Arabidopsis thaliana At4g13780 (Methionine--tRNA ligase, cytoplasmic)

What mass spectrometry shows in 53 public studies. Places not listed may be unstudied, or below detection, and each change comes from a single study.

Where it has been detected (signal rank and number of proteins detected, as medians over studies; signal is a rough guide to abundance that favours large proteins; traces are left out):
cell suspension culture	#550 of 4800 (1 study)
mature pollen	#630 of 3700 (1 study)
leaf epidermis	#640 of 3700 (1 study)
leaf epidermis (Arabidopsis thaliana with Fusarium graminearum)	#690 of 3600 (1 study)
whole plant	#820 of 4600 (5 studies, 520 to 5000)
root	#1000 of 5700 (6 studies, 710 to 1500)
cultured cells	#1000 of 3500 (3 studies, 460 to 1200)
seedling	#1100 of 4200 (18 studies, middle half 640 to 1300)
seed	#1800 of 7800 (1 study)
leaf	#1200 of 3100 (8 studies, middle half 980 to 1500)
rosette	#1200 of 3100 (4 studies, 830 to 2300)
embryo	#1000 of 1900 (1 study)
dry seed	#1200 of 2800 (1 study)
shoot	#1600 of 4400 (5 studies, 660 to 2000)
seedling (Arabidopsis thaliana with Actinacidiphila bryophytorum)	#1600 of 2400 (1 study)

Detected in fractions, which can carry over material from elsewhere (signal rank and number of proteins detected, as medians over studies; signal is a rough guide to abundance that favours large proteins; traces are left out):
cell suspension culture, soluble fraction	#620 of 6000 (1 study)
cotyledon, soluble fraction	#410 of 1800 (1 study)
seed, polysomes	#1200 of 5300 (1 study)

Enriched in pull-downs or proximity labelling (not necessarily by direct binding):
SWP73A-YFP pull-down vs YFP-only control — anti-GFP pull-downs from three-week-old Arabidopsis thaliana plants — 4.1-fold (n=6)
SWP73B-YFP pull-down vs YFP-only control — anti-GFP pull-downs from three-week-old Arabidopsis thaliana plants — 2.4-fold (n=6)